## Exosome complex exonuclease RRP44 (Dis3), Mus musculus (entries 1 to 152 of 304)

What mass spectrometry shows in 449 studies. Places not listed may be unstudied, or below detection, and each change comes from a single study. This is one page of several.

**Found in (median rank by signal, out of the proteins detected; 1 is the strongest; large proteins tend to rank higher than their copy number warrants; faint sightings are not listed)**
- B16-F10 cells	no. 240 of 7400 (1 study)
- ML-1 cells	no. 240 of 7000 (1 study)
- activated CD4+ T cells	no. 220 of 4600 (2 studies)
- spermatocytes	no. 330 of 7000 (1 study)
- lymph node T cells	no. 500 of 7000 (1 study)
- naive CD4+ T cells	no. 420 of 3800 (3 studies, 340 to 1100)
- B cells	no. 530 of 6000 (3 studies, 300 to 770)
- muscle satellite cells	no. 360 of 2700 (1 study)
- embryo head	no. 620 of 7400 (1 study)
- retinal progenitor cells	no. 510 of 4700 (1 study)
- spleen B cells	no. 640 of 5900 (2 studies, 540 to 750)
- gastruloids	no. 630 of 5000 (1 study)
- spermatogonia	no. 710 of 5900 (2 studies, 620 to 790)
- blood progenitor cells	no. 840 of 8300 (1 study)
- N9 microglia	no. 740 of 6300 (1 study)
- embryo	no. 780 of 5700 (1 study)
- embryonic stem cells	no. 720 of 4900 (26 studies, middle half 550 to 1100)
- Th2 cells	no. 890 of 7200 (2 studies, 750 to 1000)
- anterior presomitic mesoderm	no. 930 of 7500 (1 study)
- activated B cells	no. 950 of 7800 (2 studies, 750 to 1100)
- somites	no. 940 of 7500 (1 study)
- B16 cells	no. 810 of 5600 (1 study)
- posterior presomitic mesoderm	no. 930 of 7400 (1 study)
- head	no. 830 of 5800 (1 study)
- T cells	no. 880 of 6100 (3 studies, 660 to 1600)
- LLC cells	no. 840 of 5500 (1 study)
- Th17 cells	no. 780 of 4600 (2 studies, 680 to 870)
- neuroblastoma tumor	no. 1100 of 8200 (2 studies, 840 to 1300)
- fibroblasts	no. 960 of 6400 (2 studies, 700 to 1200)
- marginal zone B cells	no. 860 of 4900 (1 study)
- splenic marginal zone B cells	no. 860 of 4900 (1 study)
- induced regulatory T cells	no. 760 of 3800 (1 study)
- immortalized macrophages	no. 910 of 4900 (1 study)
- MH22a cells	no. 1100 of 6300 (1 study)
- preCFU-E bone marrow progenitors	no. 890 of 4400 (1 study)
- cytotoxic T cells	no. 1100 of 6600 (5 studies, 980 to 1200)
- KP-1 cells	no. 810 of 3600 (1 study)
- preMegE bone marrow progenitors	no. 890 of 4200 (1 study)
- CGR8 cells	no. 1100 of 6000 (1 study)
- pluripotent stem cells	no. 1200 of 7000 (1 study)
- naive CD8+ T cells	no. 950 of 4700 (2 studies, 650 to 1300)
- iKras PDAC cells	no. 1000 of 5100 (1 study)
- bone marrow pro/pre-B cells	no. 900 of 4200 (1 study)
- MutuDC cells	no. 1100 of 6400 (1 study)
- E0771 cells	no. 1100 of 6000 (1 study)
- KPK cells	no. 870 of 3700 (1 study)
- inhibitory forebrain neurons	no. 910 of 3800 (1 study)
- AML cells	no. 1100 of 5600 (1 study)
- T-cell blasts	no. 970 of 4100 (1 study)
- embryonic fibroblasts	no. 1200 of 5500 (23 studies, middle half 830 to 1900)
- neural progenitor cells	no. 1100 of 4600 (2 studies, 1000 to 1100)
- CD8+ T cells	no. 1300 of 6600 (13 studies, middle half 860 to 1400)
- spinal cord stem cell cultures	no. 1100 of 4900 (1 study)
- hepatocytes	no. 1300 of 6600 (3 studies, 1200 to 3500)
- MPC3 cells	no. 810 of 2500 (1 study)
- Ba/F3 cells	no. 1100 of 4900 (3 studies, 980 to 1300)
- ovary	no. 1400 of 6900 (2 studies, 1100 to 1600)
- BV-2 cells	no. 1300 of 6100 (4 studies, 720 to 2000)
- CD4+ T cells	no. 1300 of 6100 (9 studies, middle half 930 to 1500)
- Pfa1 cells	no. 1100 of 4100 (1 study)
- spinal cord neural stem cells	no. 1300 of 5400 (1 study)
- CLU177 cells	no. 1100 of 4100 (1 study)
- BMA3.1A7 cells	no. 1300 of 5500 (1 study)
- pancreatic cancer organoids	no. 1300 of 5100 (1 study)
- lung tumor	no. 1300 of 5000 (2 studies, 910 to 1600)
- neocortex	no. 1300 of 5100 (1 study)
- cortical neurons (Mus musculus with West Nile virus)	no. 1300 of 4800 (1 study)
- MEF cells	no. 1300 of 5100 (1 study)
- pre-B cells	no. 1000 of 3100 (1 study)
- thymus	no. 1600 of 7800 (3 studies, 960 to 2300)
- small cell lung cancer cells	no. 1400 of 5700 (1 study)
- RAW264.7 cells	no. 1400 of 5300 (3 studies, 1300 to 1700)
- lung tumor-derived cells	no. 810 of 1800 (1 study)
- neural retina	no. 1500 of 6200 (2 studies, 1300 to 1700)
- activated splenocytes	no. 1400 of 5000 (1 study)
- tail tendon	no. 950 of 2300 (1 study)
- Hoxb8-FL cells	no. 1000 of 2600 (1 study)
- microglia	no. 1600 of 6000 (9 studies, middle half 1200 to 2000)
- AML12 cells	no. 1300 of 4100 (3 studies, 1000 to 1700)
- C2C12 cells	no. 1600 of 6100 (2 studies, 1500 to 1700)
- NSC-34 cells	no. 1600 of 6300 (1 study)
- intestinal organoids	no. 1500 of 5300 (2 studies, 1400 to 1600)
- neural stem cells	no. 1300 of 4000 (3 studies, 1200 to 1500)
- immortalized bone marrow-derived macrophages	no. 1500 of 5100 (3 studies, 1200 to 2300)
- Hoxb8 progenitor cells	no. 1400 of 4800 (1 study)
- IMG microglial cells	no. 1900 of 7700 (2 studies, 1800 to 1900)
- Hepa 1-6 cells	no. 1900 of 7800 (1 study)
- pancreatic epithelial cells	no. 1600 of 5400 (1 study)
- cancer-associated fibroblasts	no. 1600 of 5500 (1 study)
- LM3 cells	no. 1600 of 5800 (1 study)
- mIMCD-3 cells	no. 1600 of 5100 (2 studies, 840 to 2300)
- tenocytes	no. 1700 of 6200 (1 study)
- round spermatids	no. 1800 of 6100 (2 studies, 1400 to 2200)
- natural killer cells	no. 1500 of 4600 (2 studies, 1200 to 1900)
- colon epithelial cells	no. 1700 of 5800 (4 studies, 1200 to 3100)
- MIN6 cells	no. 2100 of 8300 (1 study)
- cortical projection neurons	no. 870 of 1400 (1 study)
- preosteoclasts	no. 1700 of 5600 (1 study)
- lung fibroblasts	no. 2000 of 7100 (1 study)
- mammary tumor cells	no. 1200 of 2700 (1 study)
- lung adenocarcinoma cells	no. 1700 of 5500 (1 study)
- blastocyst	no. 1500 of 4300 (4 studies, 630 to 2200)
- NIH-3T3 cells	no. 1600 of 4900 (7 studies, 880 to 2600)
- spinal cord macrophages	no. 2100 of 8400 (1 study)
- CT26 cells	no. 1100 of 2100 (1 study)
- retina	no. 1600 of 4500 (10 studies, middle half 1000 to 2300)
- bEnd.3 cells	no. 1700 of 5300 (2 studies, 1500 to 2000)
- cardiac outflow tract	no. 1900 of 6200 (1 study)
- colon (Mus musculus with Citrobacter rodentium)	no. 1700 of 4700 (1 study)
- testis	no. 1900 of 5900 (7 studies, 1100 to 3600)
- lineage-negative bone marrow cells	no. 1600 of 4000 (1 study)
- hematopoietic progenitor cells	no. 2000 of 6600 (1 study)
- embryonic cerebral cortex	no. 2000 of 6200 (2 studies, 1800 to 2200)
- TtT/GF cells	no. 1100 of 2000 (1 study)
- J774A.1 cells	no. 2000 of 5900 (1 study)
- spleen	no. 2100 of 6600 (11 studies, middle half 1500 to 2200)
- morula	no. 1700 of 4300 (2 studies, 1100 to 2300)
- glomeruli	no. 2600 of 9700 (1 study)
- jejunum	no. 2200 of 6700 (2 studies, 1900 to 2400)
- Pfa1 embryonic fibroblasts	no. 1400 of 2800 (1 study)
- kidney medullary cells	no. 1700 of 4200 (1 study)
- primary myoblasts	no. 1900 of 5000 (2 studies, 1300 to 2500)
- blood basophils	no. 1700 of 3700 (1 study)
- forebrain	no. 2400 of 7600 (1 study)
- peritoneal exudate cells	no. 1900 of 4700 (1 study)
- back skin	no. 1700 of 3600 (1 study)
- muscle stem cells	no. 2100 of 5900 (2 studies, 1700 to 2600)
- γδT17 cells	no. 2200 of 6100 (1 study)
- forebrain excitatory neurons	no. 1900 of 4700 (1 study)
- podocytes	no. 2100 of 5500 (2 studies, 2000 to 2200)
- bone marrow inflammatory monocytes	no. 2300 of 6700 (1 study)
- paw skin	no. 2400 of 6900 (2 studies, 2200 to 2600)
- epididymal white adipose tissue	no. 2300 of 6200 (3 studies, 1800 to 3800)
- primary neurons	no. 2800 of 9200 (1 study)
- bone marrow-derived macrophages	no. 2300 of 6200 (8 studies, middle half 1600 to 3400)
- cortical neurons	no. 2200 of 5500 (6 studies, 980 to 3600)
- pericytes	no. 2100 of 5000 (1 study)
- peritoneal mast cells	no. 2000 of 4700 (1 study)
- kidney glomerulus	no. 2800 of 8800 (1 study)
- cortical astrocytes	no. 2400 of 6500 (1 study)
- bone marrow	no. 2400 of 6200 (3 studies, 1300 to 3400)
- bone marrow monocytes	no. 2000 of 4100 (1 study)
- colon	no. 2800 of 8200 (4 studies, 2700 to 3300)
- cortical cultures (Mus musculus with Human alphaherpesvirus 1)	no. 2000 of 4100 (1 study)
- forepaw	no. 1800 of 3500 (1 study)
- intestinal crypts	no. 2000 of 4100 (1 study)
- skin fibroblasts	no. 2300 of 5400 (1 study)
- osteoclasts	no. 1900 of 3400 (1 study)
- ileum	no. 2500 of 6100 (1 study)
- lung neutrophils	no. 2100 of 4000 (2 studies, 1500 to 2600)
- alveolar macrophages	no. 2100 of 4000 (1 study)
- Paneth cells	no. 2200 of 4600 (1 study)